MARK2 – Non-specific serine/threonine protein kinase, Gallus gallus [A0A3Q2TTN3]

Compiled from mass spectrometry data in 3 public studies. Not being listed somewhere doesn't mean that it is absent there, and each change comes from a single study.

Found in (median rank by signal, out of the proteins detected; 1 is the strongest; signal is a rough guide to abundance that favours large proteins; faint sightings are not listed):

* bursa of Fabricius (Gallus gallus with Reticuloendotheliosis virus)  #1300 of 5600 (1 study)
* chondrogenic micromass culture  #4000 of 5900 (1 study)

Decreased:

* day 15 vs day 1 of chondrogenic culture [chondrogenic micromass cultures from chicken embryonic limb bud chondroprogenitor cells]: 1.8× (n=3)

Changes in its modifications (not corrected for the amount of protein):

* S474 phosphorylation (A0A3Q3AM84): 4 h incubation at 37.8 °C vs diapause [chicken embryos (blastoderm)]: 1.4× higher (n=3)